**Sus scrofa COQ4 (Ubiquinone biosynthesis protein COQ4 homolog, mitochondrial)**

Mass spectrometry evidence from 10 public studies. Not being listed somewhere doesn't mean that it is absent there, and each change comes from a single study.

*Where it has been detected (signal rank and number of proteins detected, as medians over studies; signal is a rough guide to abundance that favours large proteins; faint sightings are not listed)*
• heart left ventricle; rank 1400 of 3500 (1 study)
• right ventricle; rank 1800 of 5000 (1 study)
• left ventricle; rank 1900 of 5000 (1 study)
• anterior pituitary cells; rank 2300 of 6400 (1 study)
• left atrium; rank 2300 of 5200 (1 study)
• proximal colon; rank 2000 of 3500 (1 study)
• skeletal muscle; rank 1900 of 3000 (1 study)
• cecum; rank 2100 of 3500 (1 study)
• longissimus dorsi muscle; rank 2700 of 5100 (1 study)
• right atrium; rank 2900 of 5200 (1 study)
• pancreas; rank 3500 of 6500 (2 studies, 2900 to 4100)
• pancreatic ductal organoids; rank 4500 of 8300 (1 study)

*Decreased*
• 240 days vs 60 days of age — backfat of Ningxiang barrow pigs — 1.3-fold (n=3)
• 6 months vs 0 months old, small-body Lijiang pigs — longissimus dorsi muscle of small-body Lijiang pigs — 5.6-fold (n=3)
• Duchenne muscular dystrophy model (DMD exon 52 deletion) vs wild type — skeletal muscle (tibialis cranialis) of 3.5-month-old pigs — 2.3-fold (n=3)